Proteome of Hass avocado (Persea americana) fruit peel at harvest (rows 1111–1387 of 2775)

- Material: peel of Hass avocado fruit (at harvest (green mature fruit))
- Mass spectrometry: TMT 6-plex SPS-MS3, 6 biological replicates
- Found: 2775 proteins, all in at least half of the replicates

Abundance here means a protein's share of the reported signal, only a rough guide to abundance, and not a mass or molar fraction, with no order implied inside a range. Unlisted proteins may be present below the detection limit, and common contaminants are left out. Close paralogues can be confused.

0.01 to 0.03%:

| gene or accession | protein name |
| --- | --- |
| PaChr10g04113-t1_4113 | swissprot: Bifunctional 3-dehydroquinate dehydratase/shikimate dehydrogenase, chloroplastic |
| PaChr10g04137-t1_4137 | swissprot: Histone H2AX |
| PaChr10g04209-t1_4209 | swissprot: Probable glutathione peroxidase 4 |
| PaChr10g04246-t1_4246 | swissprot: Peroxiredoxin-2F, mitochondrial |
| PaChr10g04436-t1_4436 | swissprot: Glutamine--tRNA ligase |
| PaChr10g04459-t1_4459 | swissprot: NADH dehydrogenase [ubiquinone] 1 beta subcomplex subunit 10-B |
| PaChr10g04799-t1_4799 | swissprot: Uncharacterized protein Os08g0359500 |
| PaChr10g04838-t1_4838 | swissprot: Probable acylpyruvase FAHD1, mitochondrial |
| PaChr10g05090-t1_5090 | swissprot: Novel plant SNARE 13 |
| PaChr11g05207-t1_5207 | swissprot: Cell division cycle protein 48 homolog |
| PaChr11g05387-t1_5387 | swissprot: Tripeptidyl-peptidase 2 |
| PaChr11g05603-t1_5603 | swissprot: Probable inactive purple acid phosphatase 1 |
| PaChr11g05985-t1_5985 | swissprot: 40S ribosomal protein S6 |
| PaChr11g06048-t1_6048 | swissprot: Protein CutA 1, chloroplastic |
| PaChr11g06241-t1_6241 | swissprot: Succinate--CoA ligase |
| PaChr11g06248-t1_6248 | swissprot: Thioredoxin X, chloroplastic |
| PaChr11g06271-t1_6271 | swissprot: Ferredoxin-thioredoxin reductase, variable chain |
| PaChr11g06459-t1_6459 | mercator4v5.0: aspartate-semialdehyde dehydrogenase |
| PaChr11g06589-t1_6589 | mercator4v5.0: component *(EH1/EH2) of TPLATE AP-2 co-adaptor complex |
| PaChr12g06795-t1_6795 | swissprot: Protochlorophyllide reductase, chloroplastic |
| PaChr12g06820-t1_6820 | swissprot: Alpha-galactosidase |
| PaChr12g06858-t1_6858 | mercator4v5.0: nucleotide exchange factor *(CGE) |
| PaChr12g06958-t1_6958 | mercator4v5.0: acyl carrier protein *(mtACP)) |
| PaChr12g07266-t1_7266 | swissprot: Probable glutathione peroxidase 2 |
| PaChr12g07350-t1_7350 | swissprot: Stearoyl-[acyl-carrier-protein] 9-desaturase, chloroplastic |
| PaChr12g07360-t1_7360 | swissprot: V-type proton ATPase subunit H |
| PaChr12g07371-t1_7371 | uncharacterized protein LOC129889004 |
| PaChr12g07643-t1_7643 | swissprot: UDP-glucose 4-epimerase GEPI48 |
| PaChr12g07738-t1_7738 | swissprot: Homogentisate 1,2-dioxygenase |
| PaChr12g07832-t1_7832 | swissprot: Gamma-glutamyl hydrolase 2 |
| PaChr12g07868-t1_7868 | swissprot: Proton pump-interactor 1 |
| PaChr12g07987-t1_7987 | uncharacterized protein LOC7481797 isoform X1 |
| PaChr12g07992-t1_7992 | swissprot: 60S acidic ribosomal protein P2 |
| PaChr12g08073-t1_8073 | swissprot: Photosystem I reaction center subunit IV, chloroplastic |
| PaChr1g00008-t1_8 | swissprot: Ribulose-phosphate 3-epimerase, chloroplastic |
| PaChr1g00040-t1_40 | uncharacterized protein LOC129308122 |
| PaChr1g00047-t1_47 | swissprot: V-type proton ATPase subunit D |
| PaChr1g00068-t1_68 | swissprot: Pentatricopeptide repeat-containing protein At1g08070, chloroplastic |
| PaChr1g00075-t1_75 | swissprot: Uncharacterized oxidoreductase At4g09670 |
| PaChr1g00189-t1_189 | mercator4v5.0: component *(EH1/EH2) of TPLATE AP-2 co-adaptor complex |
| PaChr1g00198-t1_198 | mercator4v5.0: regulatory protein *(CTI) of polymeric acetyl-CoA carboxylase |
| PaChr1g00204-t1_204 | swissprot: Outer envelope pore protein 21B, chloroplastic |
| PaChr1g00209-t1_209 | swissprot: Calcium-dependent protein kinase 4 |
| PaChr1g00416-t1_416 | swissprot: Long chain base biosynthesis protein 2a |
| PaChr1g00559-t1_559 | swissprot: Protein GET4 |
| PaChr1g00725-t1_725 | swissprot: Mannan endo-1,4-beta-mannosidase 6 |
| PaChr1g00768-t1_768 | swissprot: Reticulon-like protein B5 |
| PaChr1g00996-t1_996 | swissprot: 40S ribosomal protein S6 |
| PaChr1g01072-t1_1072 | swissprot: 4-coumarate--CoA ligase-like 7 |
| PaChr1g01302-t1_1302 | uncharacterized protein LOC129900282 |
| PaChr1g01462-t1_1462 | swissprot: SUN domain-containing protein 1 |
| PaChr1g01493-t1_1493 | swissprot: Rhodanese-like/PpiC domain-containing protein 12, chloroplastic |
| PaChr1g01506-t1_1506 | swissprot: Protein unc-13 homolog |
| PaChr1g01542-t1_1542 | swissprot: Protein FLX-like 3 |
| PaChr1g01575-t1_1575 | swissprot: Eukaryotic translation initiation factor 3 subunit E |
| PaChr1g01628-t1_1628 | swissprot: 40S ribosomal protein S8 |
| PaChr1g01770-t1_1770 | swissprot: Transportin-1 |
| PaChr1g02397-t1_2397 | swissprot: Probable prefoldin subunit 2 |
| PaChr1g02414-t1_2414 | swissprot: Probable folate-biopterin transporter 9, chloroplastic |
| PaChr1g02512-t1_2512 | swissprot: DEAD-box ATP-dependent RNA helicase 52A |
| PaChr1g02766-t1_2766 | swissprot: Bifunctional dTDP-4-dehydrorhamnose 3,5-epimerase/dTDP-4-dehydrorhamnose reductase |
| PaChr1g03131-t1_3131 | swissprot: Binding partner of ACD11 1 |
| PaChr1g03181-t1_3181 | swissprot: Probable NADH dehydrogenase [ubiquinone] 1 alpha subcomplex subunit 12 |
| PaChr1g03240-t1_3240 | mercator4v5.0: component *(SWIB) of SWI-B chromatin-remodeling complexes |
| PaChr1g03305-t1_3305 | swissprot: Heterogeneous nuclear ribonucleoprotein 1 |
| PaChr1g03412-t1_3412 | mercator4v5.0: malonyl-CoA:ACP transacylase *(MCAT) |
| PaChr1g03423-t1_3423 | swissprot: Glucan endo-1,3-beta-glucosidase 9 |
| PaChr1g03445-t1_3445 | swissprot: Ran-binding protein 1 homolog c |
| PaChr1g03524-t1_3524 | swissprot: MFP1 attachment factor 1 |
| PaChr1g03545-t1_3545 | swissprot: Cyclase-like protein 3 |
| PaChr1g03634-t1_3634 | swissprot: UMP-CMP kinase 4 |
| PaChr2g08292-t1_8292 | swissprot: TOM1-like protein 3 |
| PaChr2g08343-t1_8343 | swissprot: SEC12-like protein 2 |
| PaChr2g08470-t1_8470 | swissprot: Dual specificity phosphatase Cdc25 |
| PaChr2g08541-t1_8541 | swissprot: Electron transfer flavoprotein subunit beta, mitochondrial |
| PaChr2g08654-t1_8654 | swissprot: Uncharacterized protein At2g34160 |
| PaChr2g08685-t1_8685 | swissprot: Thylakoid lumenal 16.5 kDa protein, chloroplastic |
| PaChr2g08849-t1_8849 | swissprot: DEAD-box ATP-dependent RNA helicase 15 |
| PaChr2g09269-t1_9269 | mercator4v5.0: component *(Cox-X2) of cytochrome c oxidase complex |
| PaChr2g09352-t1_9352 | swissprot: Aspartic proteinase 36 |
| PaChr2g09613-t1_9613 | swissprot: Chloroplastic import inner membrane translocase subunit HP30-2 |
| PaChr2g09673-t1_9673 | swissprot: Probable clathrin assembly protein At4g32285 |
| PaChr2g09739-t1_9739 | swissprot: La protein 1 |
| PaChr2g09933-t1_9933 | swissprot: 60S ribosomal protein L28-2 |
| PaChr2g10063-t1_10063 | swissprot: 40S ribosomal protein S5 |
| PaChr2g10246-t1_10246 | swissprot: Serine carboxypeptidase-like 18 |
| PaChr2g10360-t1_10360 | swissprot: Malate dehydrogenase, glyoxysomal |
| PaChr2g10404-t1_10404 | swissprot: Probable mannitol dehydrogenase |
| PaChr2g10670-t1_10670 | swissprot: GDSL esterase/lipase At3g26430 |
| PaChr2g10703-t1_10703 | swissprot: Ubiquitin-like modifier-activating enzyme 5 |
| PaChr2g10704-t1_10704 | swissprot: Chlorophyll a-b binding protein 7, chloroplastic |
| PaChr2g10847-t1_10847 | swissprot: Serine--glyoxylate aminotransferase |
| PaChr2g10880-t1_10880 | swissprot: Calcium-binding protein CBP |
| PaChr3g11501-t1_11501 | mercator4v5.0: component *(PFD1) of Prefoldin co-chaperone complex |
| PaChr3g11647-t1_11647 | swissprot: Temperature-induced lipocalin-1 |
| PaChr3g11692-t1_11692 | swissprot: Probable sucrose-phosphate synthase 1 |
| PaChr3g12736-t1_12736 | swissprot: Protein PLASTID TRANSCRIPTIONALLY ACTIVE 16, chloroplastic |
| PaChr3g12832-t1_12832 | swissprot: Ras-related protein RABE1c |
| PaChr3g12959-t1_12959 | swissprot: Indole-3-glycerol phosphate synthase, chloroplastic |
| PaChr3g13036-t1_13036 | swissprot: Tryptophan synthase beta chain 2, chloroplastic |
| PaChr3g13116-t1_13116 | swissprot: Probable calcium-binding protein CML18 |
| PaChr3g13123-t1_13123 | uncharacterized protein LOC7474828 isoform X2 |
| PaChr3g13212-t1_13212 | swissprot: UDP-glucose 6-dehydrogenase 1 |
| PaChr3g13220-t1_13220 | swissprot: Eukaryotic translation initiation factor 6-2 |
| PaChr3g13285-t1_13285 | swissprot: Nicotinamidase 1 |
| PaChr3g13665-t1_13665 | swissprot: Carotenoid 9,10(9',10')-cleavage dioxygenase |
| PaChr3g13821-t1_13821 | swissprot: Thioredoxin-like protein AAED1, chloroplastic |
| PaChr3g13916-t1_13916 | swissprot: Mitochondrial outer membrane protein porin 2 |
| PaChr3g13959-t1_13959 | swissprot: Probable cinnamyl alcohol dehydrogenase 1 |
| PaChr3g13992-t1_13992 | swissprot: 40S ribosomal protein SA |
| PaChr3g14020-t1_14020 | mercator4v5.0: subunit g of ATP synthase membrane MF0 subcomplex |
| PaChr3g14161-t1_14161 | swissprot: Thioredoxin reductase 2 |
| PaChr4g14219-t1_14219 | swissprot: Probable serine/threonine-protein kinase PBL17 |
| PaChr4g14262-t1_14262 | mercator4v5.0: subunit alpha of co-translational insertion system Sec61 subcomplex |
| PaChr4g14329-t1_14329 | swissprot: Diacylglycerol kinase 7 |
| PaChr4g14333-t1_14333 | swissprot: ATP synthase subunit epsilon, mitochondrial |
| PaChr4g14759-t1_14759 | uncharacterized protein LOC129902156 |
| PaChr4g14799-t1_14799 | mercator4v5.0: regulatory protein *(CTI) of polymeric acetyl-CoA carboxylase |
| PaChr4g14932-t1_14932 | swissprot: Glutamine synthetase nodule isozyme |
| PaChr4g15006-t1_15006 | swissprot: Kunitz trypsin inhibitor 5 |
| PaChr4g15154-t1_15154 | uncharacterized protein LOC105792805 |
| PaChr4g15179-t1_15179 | swissprot: Beta-galactosidase 3 |
| PaChr4g15410-t1_15410 | swissprot: Protease Do-like 1, chloroplastic |
| PaChr5g15760-t1_15760 | mercator4v5.0: component *(TWD40) of TPLATE AP-2 co-adaptor complex |
| PaChr5g15802-t1_15802 |  |
| PaChr5g15894-t1_15894 | swissprot: Photosystem I reaction center subunit IV B, chloroplastic |
| PaChr5g16001-t1_16001 | swissprot: Probable voltage-gated potassium channel subunit beta |
| PaChr5g16035-t1_16035 | swissprot: Protein disulfide isomerase-like 1-3 |
| PaChr5g16159-t1_16159 | swissprot: Glycine--tRNA ligase, mitochondrial 1 |
| PaChr5g16202-t1_16202 |  |
| PaChr5g16517-t1_16517 | swissprot: Serine/threonine-protein kinase SAPK7 |
| PaChr5g16749-t1_16749 | swissprot: CBS domain-containing protein CBSX1, chloroplastic |
| PaChr5g16759-t1_16759 | swissprot: Phosphatidylinositol 3,4,5-trisphosphate 3-phosphatase and protein-tyrosine-phosphatase PTEN2A |
| PaChr5g16855-t1_16855 | swissprot: Eukaryotic translation initiation factor 2 subunit alpha homolog |
| PaChr5g16920-t1_16920 | swissprot: ADP,ATP carrier protein, mitochondrial |
| PaChr5g17041-t1_17041 | swissprot: Cycloartenol synthase |
| PaChr5g17126-t1_17126 | swissprot: Serine/threonine-protein phosphatase 2A 65 kDa regulatory subunit A beta isoform |
| PaChr5g17212-t1_17212 | swissprot: Pyrophosphate-energized vacuolar membrane proton pump |
| PaChr5g17296-t1_17296 | swissprot: Soluble inorganic pyrophosphatase |
| PaChr5g17437-t1_17437 | swissprot: Ferredoxin-3, chloroplastic |
| PaChr5g17656-t1_17656 | swissprot: Ubiquitin C-terminal hydrolase 12 |
| PaChr5g17683-t1_17683 | swissprot: Multifunctional methyltransferase subunit TRM112 homolog B |
| PaChr5g17796-t1_17796 | swissprot: Uncharacterized protein At4g28440 |
| PaChr5g17865-t1_17865 | swissprot: Proteasome subunit alpha type-4 |
| PaChr5g17887-t1_17887 | swissprot: Peroxisomal 2,4-dienoyl-CoA reductase [(3E)-enoyl-CoA-producing] |
| PaChr5g18340-t1_18340 | mercator4v5.0: component *(TASH3) of TPLATE AP-2 co-adaptor complex |
| PaChr5g18348-t1_18348 | uncharacterized protein LOC129304201 |
| PaChr6g18417-t1_18417 | swissprot: Acetylglutamate kinase, chloroplastic |
| PaChr6g18862-t1_18862 | swissprot: Probable fructokinase-7 |
| PaChr6g19056-t1_19056 | swissprot: Hypersensitive-induced response protein 4 |
| PaChr6g19070-t1_19070 | swissprot: Arginase 1, mitochondrial |
| PaChr6g19091-t1_19091 | swissprot: Acid beta-fructofuranosidase |
| PaChr6g19092-t1_19092 | swissprot: Trehalose-phosphate phosphatase A |
| PaChr6g19244-t1_19244 | swissprot: Probable bifunctional methylthioribulose-1-phosphate dehydratase/enolase-phosphatase E1 1 |
| PaChr6g19724-t1_19724 | swissprot: Histidinol dehydrogenase, chloroplastic |
| PaChr7g20026-t1_20026 | swissprot: RNA-binding KH domain-containing protein RCF3 |
| PaChr7g20434-t1_20434 | swissprot: Putative secretory carrier-associated membrane protein 1 |
| PaChr7g20648-t1_20648 | swissprot: E3 ubiquitin-protein ligase RGLG3 |
| PaChr7g20812-t1_20812 | swissprot: Mitochondrial import inner membrane translocase subunit Tim9 |
| PaChr7g20923-t1_20923 | swissprot: Isoeugenol synthase 1 |
| PaChr7g20946-t1_20946 | uncharacterized protein LOC108475701 |
| PaChr7g20987-t1_20987 | swissprot: COP9 signalosome complex subunit 7 |
| PaChr7g21020-t1_21020 | swissprot: Iron-sulfur cluster co-chaperone protein HscB homolog |
| PaChr7g21032-t1_21032 | swissprot: Beta-galactosidase 8 |
| PaChr7g21051-t1_21051 | swissprot: Serine/threonine-protein phosphatase 5 |
| PaChr7g21129-t1_21129 | swissprot: 60S ribosomal protein L11-2 |
| PaChr7g21207-t1_21207 | swissprot: Phosphatase IMPL1, chloroplastic |
| PaChr7g21288-t1_21288 | swissprot: Reticulon-like protein B8 |
| PaChr7g21529-t1_21529 | swissprot: SKP1-like protein 1B |
| PaChr7g21759-t1_21759 | uncharacterized protein LOC105780191 isoform X1 |
| PaChr8g21872-t1_21872 | swissprot: Uncharacterized protein At1g32220, chloroplastic |
| PaChr8g21929-t1_21929 | swissprot: Dynamin-related protein 1E |
| PaChr8g21955-t1_21955 | swissprot: ATP synthase subunit delta', mitochondrial |
| PaChr8g21982-t1_21982 | uncharacterized protein LOC108463120 |
| PaChr8g22000-t1_22000 | swissprot: Eukaryotic translation initiation factor 3 subunit D |
| PaChr8g22171-t1_22171 | swissprot: 40S ribosomal protein S20-2 |
| PaChr8g22190-t1_22190 | swissprot: ATP-dependent Clp protease proteolytic subunit-related protein 2, chloroplastic |
| PaChr8g22231-t1_22231 | swissprot: Copper chaperone for superoxide dismutase, chloroplastic |
| PaChr8g22261-t1_22261 | swissprot: ATPase GET3A |
| PaChr8g22788-t1_22788 | swissprot: 14-3-3-like protein D |
| PaChr8g22826-t1_22826 | swissprot: Importin subunit beta-1 |
| PaChr8g22865-t1_22865 | swissprot: Heavy metal-associated isoprenylated plant protein 39 |
| PaChr8g23106-t1_23106 | swissprot: Uric acid degradation bifunctional protein TTL |
| PaChr8g23480-t1_23480 | swissprot: Nuclear transport factor 2B |
| PaChr8g23566-t1_23566 | mercator4v5.0: component *(BET3) of TRAPP-I/II/III complex-shared components |
| PaChr8g23754-t1_23754 | swissprot: 26S proteasome non-ATPase regulatory subunit 1 homolog A |
| PaChr8g23759-t1_23759 | uncharacterized protein LOC129285215 |
| PaChr9g23824-t1_23824 | swissprot: Probable transcription factor At5g28040 |
| PaChr9g23952-t1_23952 | uncharacterized protein LOC129306339 |
| PaChr9g23960-t1_23960 | swissprot: Proteasome subunit beta type-3 |
| PaChr9g24003-t1_24003 | swissprot: PP2A regulatory subunit TAP46 |
| PaChr9g24073-t1_24073 | swissprot: Phenylacetaldehyde reductase |
| PaChr9g24085-t1_24085 | swissprot: Threonine--tRNA ligase, mitochondrial 1 |
| PaChr9g24173-t1_24173 | uncharacterized protein LOC108321609 isoform X2 |
| PaChr9g24417-t1_24417 | swissprot: Aspartic proteinase A1 |
| PaChr9g24570-t1_24570 | swissprot: Ubiquitin-activating enzyme E1 2 |
| PaChr9g24709-t1_24709 | swissprot: Outer envelope pore protein 16, chloroplastic |
| PaChr9g24803-t1_24803 | swissprot: Calcium-dependent protein kinase 19 |
| PaChr9g24819-t1_24819 | swissprot: Isovaleryl-CoA dehydrogenase, mitochondrial |
| PaChr9g24842-t1_24842 | mercator4v5.0: subunit beta of co-translational insertion system Sec61 subcomplex |
| PaChr9g24945-t1_24945 | swissprot: 4-hydroxy-3-methylbut-2-enyl diphosphate reductase, chloroplastic |
| PaChr9g24973-t1_24973 | swissprot: Outer envelope pore protein 24A, chloroplastic |
| PaChr9g24996-t1_24996 | swissprot: NADH dehydrogenase [ubiquinone] iron-sulfur protein 8, mitochondrial |
| PaChr9g25105-t1_25105 | swissprot: Protein PLANT CADMIUM RESISTANCE 2 |
| PaChr9g25147-t1_25147 | swissprot: 17.4 kDa class III heat shock protein |
| PaChr9g25204-t1_25204 | swissprot: Trimethyltridecatetraene synthase |
| PaChr9g25277-t1_25277 | swissprot: Putative 3,4-dihydroxy-2-butanone kinase |
| PaCtg0084g25467-t1_25467 | swissprot: Protein transport protein SEC13 homolog B |
| PaCtg0124g25656-t1_25656 | swissprot: Protein LIKE COV 2 |
| PaCtg0188g25980-t1_25980 | swissprot: Cytochrome b-c1 complex subunit 9, mitochondrial |
| PaCtg0220g26038-t1_26038 | swissprot: OVARIAN TUMOR DOMAIN-containing deubiquitinating enzyme 2 |
| PaCtg0266g26304-t1_26304 | swissprot: Aminopeptidase M1 |
| PaCtg0291g26426-t1_26426 | swissprot: NADH--cytochrome b5 reductase 1 |
| PaCtg0326g26695-t1_26695 | swissprot: Serine carboxypeptidase-like 43 |
| PaCtg0333g26762-t1_26762 | swissprot: Probable signal peptidase complex subunit 2 |
| PaCtg0347g26805-t1_26805 | swissprot: Alpha-mannosidase At3g26720 |
| PaCtg0468g27501-t1_27501 | swissprot: Ribonuclease TUDOR 1 |
| PaCtg0471g27543-t1_27543 | swissprot: WEB family protein At5g55860 |
| PaCtg0533g27940-t1_27940 | swissprot: Aminopeptidase M1 |
| PaCtg0535g27956-t1_27956 | swissprot: Asparagine--tRNA ligase, cytoplasmic 1 |
| PaCtg0641g28765-t1_28765 | uncharacterized protein LOC129881795 |
| PaCtg0662g28948-t1_28948 | swissprot: Cell division protein FtsZ homolog 1, chloroplastic |
| PaCtg0769g29751-t1_29751 | swissprot: NADH dehydrogenase [ubiquinone] flavoprotein 2, mitochondrial |
| PaCtg0776g29795-t1_29795 | swissprot: Putative glucose-6-phosphate 1-epimerase |
| PaCtg0781g29856-t1_29856 | swissprot: Beta-adaptin-like protein C |
| PaCtg0838g30111-t1_30111 | swissprot: Hydroxyphenylpyruvate reductase |
| PaCtg0860g30216-t1_30216 | swissprot: UTP--glucose-1-phosphate uridylyltransferase |
| PaCtg0868g30302-t1_30302 | swissprot: Plastidial pyruvate kinase 2 |
| PaCtg0884g30403-t1_30403 | swissprot: H/ACA ribonucleoprotein complex subunit 2-like protein |
| PaCtg0907g30551-t1_30551 | swissprot: UDP-N-acetylglucosamine diphosphorylase 1 |
| PaCtg0910g30574-t1_30574 | swissprot: Neutral ceramidase |
| PaCtg0941g30731-t1_30731 | swissprot: Threonine synthase, chloroplastic |
| PaCtg1007g31151-t1_31151 | swissprot: ATP synthase subunit delta', mitochondrial |
| PaCtg1013g31187-t1_31187 | swissprot: Hsp70-Hsp90 organizing protein 2 |
| PaCtg1034g31296-t1_31296 | swissprot: Threonine--tRNA ligase, mitochondrial 1 |
| PaCtg1215g32332-t1_32332 | swissprot: Aquaporin PIP2-7 |
| PaCtg1221g32370-t1_32370 | swissprot: Cytochrome P450 71A9 |
| PaCtg1278g32704-t1_32704 | swissprot: Polypyrimidine tract-binding protein homolog 3 |
| PaCtg1318g32925-t1_32925 | swissprot: LIM domain-containing protein WLIM1 |
| PaCtg1337g33026-t1_33026 | swissprot: S-adenosylmethionine synthase 5 |
| PaCtg1350g33090-t1_33090 | swissprot: Aquaporin TIP1-3 |
| PaCtg1417g33478-t1_33478 | swissprot: Salutaridine reductase |
| PaCtg1482g33771-t1_33771 | swissprot: Protein BTR1 |
| PaCtg1492g33817-t1_33817 | swissprot: 3-oxoacyl-[acyl-carrier-protein] synthase II, chloroplastic |
| PaCtg1501g33859-t1_33859 | swissprot: Mitochondrial import inner membrane translocase subunit Tim9 |
| PaCtg1645g34587-t1_34587 | mercator4v5.0: cofactor of plastid-encoded RNA polymerase *(TAC17) |
| PaCtg1666g34668-t1_34668 | swissprot: Nitrile-specifier protein 5 |
| PaCtg1676g34708-t1_34708 | swissprot: ADP,ATP carrier protein 3, mitochondrial |
| PaCtg1727g34914-t1_34914 | swissprot: Small nuclear ribonucleoprotein SmD3b |
| PaCtg1727g34917-t1_34917 | uncharacterized protein LOC129293621 isoform X2 |
| PaCtg1774g35100-t1_35100 | swissprot: Expansin-like A1 |
| PaCtg1801g35203-t1_35203 | swissprot: Nudix hydrolase 3 |
| PaCtg1908g35542-t1_35542 | swissprot: Multiple organellar RNA editing factor 9, chloroplastic |
| PaCtg1999g35939-t1_35939 | swissprot: Acyl-coenzyme A oxidase 4, peroxisomal |
| PaCtg2070g36204-t1_36204 | swissprot: Syntaxin-52 |
| PaCtg2099g36328-t1_36328 | swissprot: Hexokinase-1 |
| PaCtg2257g36828-t1_36828 | swissprot: Probable mannitol dehydrogenase |
| PaCtg2275g36874-t1_36874 | swissprot: Protein THYLAKOID FORMATION1, chloroplastic |
| PaCtg2296g36922-t1_36922 | mercator4v5.0: epoxide hydrolase *(EH) |
| PaCtg2324g37020-t1_37020 | uncharacterized protein LOC129291997 isoform X2 |
| PaCtg2459g37385-t1_37385 | uncharacterized protein LOC105795001 |
| PaCtg2564g37636-t1_37636 | swissprot: Peroxidase 4 |
| PaCtg2722g38019-t1_38019 | swissprot: 60S acidic ribosomal protein P0 |
| PaCtg3060g38769-t1_38769 | swissprot: Probable protein phosphatase 2C 11 |
| PaCtg3103g38865-t1_38865 | swissprot: Phosphoribosylaminoimidazole-succinocarboxamide synthase, chloroplastic |
| PaCtg3123g38909-t1_38909 | swissprot: Allantoinase |
| PaCtg3197g39076-t1_39076 | swissprot: Probable protein phosphatase 2C 59 |
| PaCtg3388g39480-t1_39480 | swissprot: Glutathione transferase GST 23 |
| PaCtg3512g39728-t1_39728 | uncharacterized protein LOC105765341 isoform X2 |
| PaCtg3568g39822-t1_39822 | swissprot: Plant UBX domain-containing protein 8 |
| PaCtg3830g40276-t1_40276 | swissprot: 40S ribosomal protein S16-1 |
| PaCtg3874g40336-t1_40336 | mercator4v5.0: PLP-independent amino acid racemase |
| PaCtg3915g40397-t1_40397 | swissprot: Salutaridine reductase |
| PaCtg4102g40671-t1_40671 | swissprot: Probable glutamate carboxypeptidase LAMP1 |
| PaCtg6303g42898-t1_42898 | uncharacterized protein LOC7482856 |
| PaCtg6572g43026-t1_43026 | swissprot: Amidase 1 |
| PaCtg7917g43298-t1_43298 | swissprot: 50S ribosomal protein L14, chloroplastic |